**Trypanosoma cruzi Tc00.1047053506945.290 (Ribosomal protein L15)**

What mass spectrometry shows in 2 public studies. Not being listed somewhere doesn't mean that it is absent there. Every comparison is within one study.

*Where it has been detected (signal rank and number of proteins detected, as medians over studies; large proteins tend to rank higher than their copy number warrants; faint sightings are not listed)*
epimastigotes; #530 of 7500 (1 study)
cultured cells; #330 of 1900 (1 study)
cultured cells; #340 of 1900 (1 study)
amastigotes; #880 of 4700 (1 study)
trypomastigotes; #1600 of 3400 (1 study)